Title: Mus musculus Ctla4 (Cytotoxic T-lymphocyte protein 4)

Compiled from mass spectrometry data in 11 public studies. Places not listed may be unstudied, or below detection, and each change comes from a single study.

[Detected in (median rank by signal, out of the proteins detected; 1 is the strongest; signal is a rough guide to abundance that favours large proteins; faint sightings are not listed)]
T cells [no. 3600 of 7400 (1 study)]
lymph node T cells [no. 4000 of 7000 (1 study)]
CD8+ T cells [no. 4600 of 6800 (5 studies, 3700 to 5500)]
Th2 cells [no. 5100 of 7200 (1 study)]

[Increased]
4.5 h anti-CD3 restimulation vs IL-2 only, wild type — in vitro activated cytotoxic T lymphocytes from mouse, maintained in IL-2 — 2.8× (n=4)
4.5 h anti-CD3 restimulation vs IL-2 only, Usp30 knockout — in vitro activated cytotoxic T lymphocytes from mouse, maintained in IL-2 — 2.5× (n=4)

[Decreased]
CD3/CD28 activation for 24 h vs non-stimulated, empty vector — primary CD4+ T cells from mice transduced with an empty vector — 1.8× (n=4)
Dot1l knockout vs wild type — mouse CD8 T cells activated and expanded in culture for 8 days — 2.1× (n=4)
late G1 (high phospho-Rb) vs G0/early G1 (low phospho-Rb) — activated OT-1 CD8 T cells expanded in culture from mouse lymph nodes, fixed and sorted by cell cycle phase — 3.4× (n=3)
Usp30 knockout vs wild type, both restimulated with anti-CD3 for 4.5 h plus cycloheximide — in vitro activated cytotoxic T lymphocytes from mouse, maintained in IL-2 — 2.3× (n=4)
cycloheximide vs none, during 4.5 h anti-CD3 restimulation, wild type — in vitro activated cytotoxic T lymphocytes from mouse, maintained in IL-2 — 17× (n=4)
cycloheximide vs none, during 4.5 h anti-CD3 restimulation, Usp30 knockout — in vitro activated cytotoxic T lymphocytes from mouse, maintained in IL-2 — 26× (n=4)

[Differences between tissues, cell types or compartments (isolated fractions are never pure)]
exosomes vs parental cell lysate — Mus musculus T-cell blasts — quantified only in CD4 exosomes (n=3)
TIS vs parental cell lysate — Mus musculus T-cell blasts — quantified only in CD8 TIS (n=3)